SCO3859 (DNA-binding protein), Streptomyces coelicolor

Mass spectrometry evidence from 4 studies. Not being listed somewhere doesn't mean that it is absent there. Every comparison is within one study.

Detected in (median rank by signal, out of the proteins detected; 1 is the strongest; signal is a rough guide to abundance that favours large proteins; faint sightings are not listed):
- cultured cells | no. 520 of 1900 (4 studies, 320 to 710)

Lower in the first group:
- 65 h vs 33 h after inoculation (after vs before phosphate depletion) [mycelium of Streptomyces coelicolor M1152 from batch fermentations]: 1.6x (n=3)
- strain 2H1I vs wild type [Streptomyces coelicolor colonies grown on SFM agar]: 1.5x (n=3)
- strain 9H1A vs wild type [Streptomyces coelicolor colonies grown on SFM agar]: 2.2x (n=3)